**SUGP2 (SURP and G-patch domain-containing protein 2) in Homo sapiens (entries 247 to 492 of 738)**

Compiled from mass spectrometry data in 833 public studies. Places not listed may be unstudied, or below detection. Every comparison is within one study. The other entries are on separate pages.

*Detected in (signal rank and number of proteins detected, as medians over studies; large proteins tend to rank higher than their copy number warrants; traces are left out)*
• H9 embryonic stem cells | rank 1900 of 4600 (1 study)
• K562 cells | rank 2200 of 6200 (19 studies, middle half 1300 to 2500)
• entorhinal cortex | rank 1900 of 4800 (1 study)
• MCF-7 cells | rank 2300 of 6500 (18 studies, middle half 1500 to 3000)
• hTERT RPE-1 cells | rank 2500 of 7800 (2 studies, 2100 to 2900)
• SIG-M5 cells | rank 2100 of 5800 (1 study)
• LOUCY cells | rank 1700 of 3600 (1 study)
• U2OS cells | rank 2200 of 5900 (16 studies, middle half 1300 to 2800)
• mesenchymal stem cells | rank 2400 of 6900 (2 studies, 1900 to 2800)
• UT-7 cells | rank 2200 of 5900 (1 study)
• KG-1a cells | rank 2200 of 6000 (1 study)
• brain | rank 2000 of 4700 (5 studies, 1700 to 2400)
• OCI-AML3 cells | rank 2100 of 5200 (2 studies, 2000 to 2100)
• MDA-MB-231 cells | rank 2300 of 6300 (14 studies, middle half 1700 to 2800)
• H1299 cells | rank 2200 of 5900 (2 studies, 1700 to 2700)
• SUIT-2.028 cells | rank 1200 of 1700 (1 study)
• OCI-AML5 cells | rank 2200 of 5900 (1 study)
• Jurkat cells | rank 2300 of 6200 (17 studies, middle half 1800 to 2500)
• EOL-1 cells | rank 2200 of 5900 (1 study)
• PL-21 cells | rank 2200 of 5700 (1 study)
• THP-1 macrophages (Homo sapiens with Vaccinia virus) | rank 2400 of 7200 (1 study)
• MKL-1 cells (Homo sapiens with Merkel cell polyomavirus) | rank 1800 of 3900 (1 study)
• SUIT-2 cells | rank 1400 of 2500 (1 study)
• Flp-In 293 cells | rank 2500 of 7700 (1 study)
• DKFZ-BT40 cells | rank 2200 of 5600 (1 study)
• ERα-CALUX cells | rank 2000 of 4700 (1 study)
• tumor pericytes | rank 2200 of 5600 (1 study)
• perirhinal cortex | rank 2000 of 4900 (1 study)
• NLF cells | rank 1700 of 3600 (1 study)
• CHME3 cells | rank 1800 of 3800 (1 study)
• NB4 cells | rank 2000 of 4900 (2 studies, 1500 to 2600)
• cardiac organoids | rank 2100 of 5200 (2 studies, 1500 to 2700)
• heart left ventricle | rank 2200 of 5500 (3 studies, 1600 to 3200)
• breast tumor | rank 2000 of 4700 (4 studies, 850 to 2500)
• NCI-H2030 cells | rank 2200 of 5600 (2 studies, 1800 to 2600)
• OMM2.3 cells | rank 1700 of 3300 (1 study)
• ovarian tumor | rank 2500 of 7300 (3 studies, 1900 to 3900)
• neuroepithelial stem cells | rank 1700 of 3200 (1 study)
• AML cells | rank 2300 of 6000 (3 studies, 2100 to 3500)
• CaOV3 cells | rank 2100 of 5000 (1 study)
• prostate tumor orthograft (Homo sapiens with Mus musculus) | rank 1600 of 3000 (1 study)
• RS4;11 cells | rank 2300 of 5800 (1 study)
• patient-derived glioblastoma cells | rank 1900 of 4100 (1 study)
• iPSC-derived midbrain progenitor cells | rank 2500 of 6700 (1 study)
• THP-1 cells | rank 2300 of 6000 (11 studies, middle half 2100 to 2700)
• Mono-Mac-6 cells | rank 2300 of 6000 (1 study)
• cervical squamous cell carcinoma cells | rank 2400 of 6300 (1 study)
• KYSE-270 cells | rank 2800 of 8300 (1 study)
• HCT116 cells | rank 2300 of 6000 (25 studies, middle half 2000 to 2700)
• OCI-AML2 cells | rank 2200 of 5200 (2 studies, 2100 to 2300)
• SCC13 cells | rank 2000 of 4400 (1 study)
• skin fibroblasts | rank 1900 of 4100 (3 studies, 1900 to 4300)
• HEK293 Flp-In cells | rank 2800 of 8400 (1 study)
• MM.1S cells | rank 2300 of 5600 (8 studies, middle half 920 to 2800)
• A375 cells | rank 2400 of 6200 (10 studies, middle half 2200 to 3100)
• kidney tubulointerstitium | rank 2500 of 6800 (1 study)
• NCI-H1975 cells | rank 2700 of 7900 (1 study)
• gastric cancer cell lines | rank 2600 of 7500 (1 study)
• intrahepatic cholangiocarcinoma cell lines | rank 1600 of 2700 (1 study)
• craniopharyngioma | rank 1800 of 3600 (1 study)
• synovial membrane | rank 2600 of 7000 (1 study)
• CD4+ T cells | rank 2700 of 7700 (2 studies, 1600 to 3800)
• 2-cell embryo | rank 2400 of 6100 (1 study)
• HSMM-C3 cells | rank 2000 of 4100 (1 study)
• KARPAS-45 cells | rank 1800 of 3400 (1 study)
• SKM-1 cells | rank 2400 of 6000 (1 study)
• iPSC-derived midbrain dopaminergic neurons | rank 2600 of 6800 (2 studies, 2000 to 3100)
• P12-ICHIKAWA cells | rank 1800 of 3300 (1 study)
• A549 cells (Homo sapiens with Severe acute respiratory syndrome coronavirus 2) | rank 2100 of 4500 (3 studies, 740 to 2700)
• stem cell-derived cardiomyocyte aggregates | rank 2000 of 4000 (1 study)
• HEL92.1.7 cells | rank 2400 of 5800 (1 study)
• cancer-associated fibroblasts | rank 2600 of 6700 (2 studies, 2100 to 3000)
• trophectoderm-like cells | rank 2900 of 8600 (1 study)
• T47D cells | rank 2300 of 5600 (5 studies, 1300 to 3100)
• KM12L4a cells | rank 2300 of 5600 (1 study)
• germinal vesicle oocytes | rank 2400 of 6000 (1 study)
• mobilized peripheral blood CD34+ cells | rank 2900 of 8300 (1 study)
• A549 cells | rank 2500 of 6500 (21 studies, middle half 2100 to 3200)
• Caco-2 cells | rank 2600 of 6800 (3 studies, 2300 to 3900)
• LM3 cells | rank 2300 of 5300 (1 study)
• Ramos cells | rank 2300 of 5500 (4 studies, 2200 to 3900)
• SW1463 cells | rank 2900 of 8600 (1 study)
• prostate | rank 2200 of 4700 (2 studies, 1100 to 3200)
• adrenal gland | rank 2600 of 6900 (2 studies, 2300 to 2900)
• ME-1 cells | rank 2400 of 5800 (1 study)
• NCI-H1568 cells | rank 2700 of 7200 (1 study)
• LGG275 astrocytoma cells | rank 2300 of 5300 (1 study)
• granulosa cells | rank 2300 of 5200 (2 studies, 1900 to 2800)
• PEO1 cells | rank 2600 of 6300 (1 study)
• HepAD38 cells | rank 2100 of 4400 (1 study)
• cultured breast cell line | rank 2700 of 6900 (1 study)
• naive pluripotent stem cells | rank 2100 of 4300 (1 study)
• teratoma | rank 1900 of 3400 (1 study)
• SW1710 cells | rank 1600 of 2500 (1 study)
• iPSC-derived astrocytes | rank 2700 of 6800 (4 studies, 720 to 2900)
• dermal lymphatic endothelial cells | rank 2200 of 4600 (1 study)
• THP-1 macrophages | rank 2400 of 5600 (3 studies, 1700 to 3800)
• stem cell-derived islets | rank 2200 of 4700 (1 study)
• HBLAK cells | rank 1600 of 2400 (1 study)
• glioblastoma tumor | rank 1800 of 3100 (1 study)
• RT-112 cells | rank 1700 of 2600 (1 study)
• A549-ACE2 cells | rank 2400 of 5100 (3 studies, 1100 to 2500)
• leukemic stem/progenitor cells | rank 2900 of 7800 (1 study)
• peripheral blood leukocytes | rank 2100 of 4100 (1 study)
• articular chondrocytes | rank 2800 of 7200 (1 study)
• kidney tubules | rank 2400 of 5000 (1 study)
• PC-3 cells | rank 2700 of 6600 (8 studies, middle half 2400 to 3000)
• cultured cancer cells | rank 3100 of 8300 (1 study)
• OCI cells | rank 1800 of 2900 (1 study)
• A549 cells (Homo sapiens with Human adenovirus C serotype 5) | rank 2500 of 5600 (1 study)
• pancreatic stellate cells | rank 2200 of 4200 (1 study)
• HCCLM3 cells | rank 2600 of 5800 (1 study)
• Caco-2 cells (Homo sapiens with Severe acute respiratory syndrome coronavirus 2) | rank 2400 of 5100 (4 studies, 2100 to 2700)
• A549-ACE2 cells (Homo sapiens with Severe acute respiratory syndrome coronavirus 2) | rank 2500 of 5200 (3 studies, 1000 to 2500)
• AMO-1 cells | rank 2200 of 3900 (2 studies, 1000 to 3300)
• SW1990 cells | rank 2900 of 7000 (1 study)
• WM239A cells | rank 2900 of 7200 (1 study)
• hippocampus | rank 2400 of 4800 (3 studies, 1500 to 2800)
• kidney | rank 2800 of 6400 (1 study)
• A431 cells | rank 3100 of 8000 (2 studies, 2200 to 4000)
• MM6 cells | rank 2700 of 5900 (1 study)
• temporal cortex | rank 2400 of 4800 (2 studies, 2200 to 2600)
• ES-2 cells | rank 2400 of 4800 (1 study)
• myotubes | rank 1800 of 2500 (1 study)
• OV81.2 cells | rank 3000 of 7200 (1 study)
• liver | rank 2900 of 7000 (2 studies, 2200 to 3600)
• EA.hy926 cells | rank 3100 of 7900 (2 studies, 2700 to 3500)
• OVCAR-8 cells | rank 2800 of 6300 (2 studies, 1700 to 3900)
• HPNE cells | rank 2500 of 4900 (1 study)
• CD34+ bone marrow cells | rank 2300 of 4100 (1 study)
• pluripotent stem cells | rank 2700 of 5600 (1 study)
• JeKo-1 cells | rank 2600 of 5500 (1 study)
• iPSC-derived microglia | rank 2900 of 6700 (2 studies, 2500 to 3400)
• SK-HEP-1 cells | rank 2100 of 3600 (1 study)
• BT-474 cells | rank 2700 of 5600 (3 studies, 1400 to 4300)
• CuFi-5 cells | rank 2200 of 3700 (1 study)
• OVCAR-3 cells | rank 3400 of 8700 (2 studies, 2700 to 4000)
• THP-1 cells (Homo sapiens with Semliki Forest virus) | rank 2500 of 4900 (1 study)
• epithelial cells | rank 1900 of 2900 (1 study)
• left ventricle | rank 2900 of 6200 (3 studies, 1100 to 3000)
• EBC-1 cells | rank 3000 of 7100 (1 study)
• LS174T cells | rank 2800 of 6000 (1 study)
• HPAC cells | rank 2900 of 6100 (1 study)
• iPSC-derived cardiomyocyte differentiation culture | rank 2400 of 4400 (1 study)
• prostate cancer cells | rank 3300 of 8400 (2 studies, 3200 to 3400)
• acute myeloid leukemia cells | rank 2400 of 4300 (1 study)
• SEM cells | rank 3300 of 8100 (1 study)
• spleen | rank 2100 of 3200 (1 study)
• sperm | rank 2900 of 6300 (2 studies, 1600 to 4200)
• HUVEC-CS cells | rank 2800 of 5900 (1 study)
• A549-ACE2 cells (Homo sapiens with Severe acute respiratory syndrome-related coronavirus) | rank 2600 of 4800 (1 study)
• skin tumor | rank 3000 of 6500 (1 study)
• PANC-1 cells | rank 3000 of 6600 (5 studies, 1200 to 4400)
• SK-N-BE(2)-C cells | rank 2600 of 4700 (1 study)
• peripheral blood mononuclear cells | rank 2800 of 5500 (2 studies, 2500 to 3000)
• HEK293A cells | rank 2500 of 4400 (1 study)
• JHOC-5 cells | rank 3100 of 6900 (2 studies, 3000 to 3300)
• NIH:OVCAR-3 cells | rank 2600 of 4900 (1 study)
• right atrium | rank 2700 of 5200 (2 studies, 2400 to 3000)
• HEL cells | rank 2800 of 5500 (1 study)
• Calu-3 cells | rank 3300 of 7400 (2 studies, 1900 to 4600)
• ovarian carcinoma | rank 2500 of 4400 (1 study)
• lymphoma cell lines | rank 3600 of 9100 (1 study)
• HK-2 cells (Homo sapiens with Severe acute respiratory syndrome coronavirus 2) | rank 2500 of 4300 (1 study)
• melanoma | rank 3300 of 7400 (2 studies, 2800 to 3800)
• SK-N-SH cells (Homo sapiens with Severe acute respiratory syndrome coronavirus 2) | rank 2600 of 4600 (1 study)
• premotor cortex | rank 2300 of 3700 (1 study)
• SD-1 cells | rank 2900 of 5700 (1 study)
• Capan-2 cells | rank 2700 of 4900 (1 study)
• KM12SM cells | rank 3200 of 6700 (1 study)
• pancreatic tumor | rank 3500 of 8200 (2 studies, 3200 to 3900)
• MOLM-13 cells | rank 3400 of 7600 (2 studies, 2400 to 4400)
• MOLT-16 cells | rank 2300 of 3400 (1 study)
• colon organoids | rank 3400 of 7500 (1 study)
• hepatocytes | rank 2900 of 5200 (1 study)
• DLD-1 cells | rank 3700 of 8900 (3 studies, 1500 to 5500)
• BLM cells | rank 3500 of 7700 (1 study)
• pancreas | rank 3100 of 6200 (3 studies, 2800 to 3600)
• HaCaT cells | rank 3600 of 8400 (3 studies, 3200 to 5000)
• PSN1 cells | rank 3800 of 8900 (1 study)
• RPTEC/TERT1 cells | rank 2500 of 4000 (1 study)
• HFF-1 cells | rank 3400 of 7200 (2 studies, 3100 to 3700)
• kidney cortex | rank 3100 of 6200 (1 study)
• VL-17A cells | rank 3100 of 6100 (1 study)
• RPE1 cells | rank 2900 of 5100 (2 studies, 2700 to 3000)
• CCRF-CEM cells | rank 2400 of 3600 (1 study)
• lung | rank 4000 of 9800 (2 studies, 2700 to 5200)
• 22Rv1 cells | rank 2900 of 5200 (7 studies, 1300 to 4200)
• dermal fibroblasts | rank 3100 of 5900 (5 studies, 880 to 4500)
• QBI-293 cells | rank 3400 of 7000 (1 study)
• interventricular septum | rank 3000 of 5400 (1 study)
• KGN cells | rank 2400 of 3500 (1 study)
• ChiPS4 cells | rank 2500 of 3900 (1 study)
• CD8+ CAR-T cells | rank 3200 of 6400 (1 study)
• SeAx cells | rank 2400 of 3500 (1 study)
• low-grade serous ovarian carcinoma cell lines | rank 3000 of 5500 (1 study)
• lung tumor | rank 3400 of 6800 (2 studies, 2800 to 3900)
• OECM-1 cells | rank 3400 of 6700 (1 study)
• HFFF2 cells | rank 3400 of 6700 (1 study)
• KMS-34 cells | rank 2800 of 4700 (1 study)
• T cells | rank 2500 of 3700 (1 study)
• PNT1A cells | rank 3000 of 5300 (1 study)
• LS1034 cells | rank 3700 of 7900 (1 study)
• BT40 cells | rank 2900 of 4600 (1 study)
• AsPC-1 cells | rank 3500 of 6700 (1 study)
• luminal progenitor cells | rank 3200 of 5800 (1 study)
• monocytes | rank 2600 of 3900 (1 study)
• occipital cortex | rank 2600 of 3800 (1 study)
• liver sinusoidal endothelial cells | rank 3500 of 6800 (1 study)
• MCF10A cells | rank 3600 of 7200 (5 studies, 1500 to 4700)
• KURAMOCHI cells | rank 3100 of 5100 (1 study)
• coronary artery smooth muscle cells | rank 2800 of 4000 (1 study)
• brain microvascular endothelial cells | rank 3500 of 6300 (2 studies, 3400 to 3700)
• MelJuSo cells | rank 3600 of 6700 (1 study)
• cultured adipocytes | rank 3400 of 6000 (1 study)
• OKF6/TERT1 cells | rank 2900 of 4100 (1 study)
• nasal epithelium ALI culture | rank 2900 of 4300 (1 study)
• blastocyst | rank 3400 of 5800 (1 study)
• CD4+ CAR-T cells | rank 3200 of 5100 (1 study)
• metastatic pancreatic ductal adenocarcinoma tumor | rank 3700 of 7000 (1 study)
• left atrium | rank 3300 of 5300 (1 study)
• lung adenocarcinoma cells | rank 3800 of 7100 (2 studies, 1900 to 5700)
• SK-MEL-239 cells | rank 3100 of 4700 (1 study)
• bone marrow mesenchymal stromal cells | rank 3500 of 5800 (1 study)
• colorectal adenoma | rank 3300 of 5200 (2 studies, 3200 to 3300)
• exocrine pancreas | rank 3700 of 6700 (1 study)
• KG-1 cells | rank 3500 of 6000 (1 study)
• aortic smooth muscle cells | rank 3300 of 5300 (1 study)
• RPMI-8226 cells | rank 3600 of 6200 (2 studies, 3300 to 3900)
• SK-MEL-147 cells | rank 4100 of 8000 (1 study)
• iPSC-derived endothelial cells | rank 3800 of 6700 (1 study)
• patient-derived tumoroids | rank 3800 of 6600 (1 study)
• synovial fibroblasts | rank 3600 of 6000 (1 study)
• differentiated neural progenitor cells | rank 3600 of 5900 (1 study)
• NCI-H292 cells | rank 3600 of 6000 (1 study)
• induced hepatocytes | rank 3600 of 5900 (1 study)
• prostate cancer organoids | rank 4000 of 7100 (1 study)
• brain endothelial cells | rank 4500 of 8500 (1 study)
• naive T cells | rank 3600 of 5400 (1 study)
• HaCaT cells (Homo sapiens with Human alphaherpesvirus 1) | rank 3700 of 5800 (1 study)
• SCaBER cells | rank 3600 of 5400 (1 study)
• hepatic stellate cells | rank 4000 of 6400 (1 study)
• MEG-01 cells | rank 4200 of 7300 (2 studies, 3800 to 4600)
• vertebra | rank 3700 of 5700 (1 study)
• A375R cells | rank 3700 of 5600 (1 study)
• liver spheroids | rank 3800 of 5900 (1 study)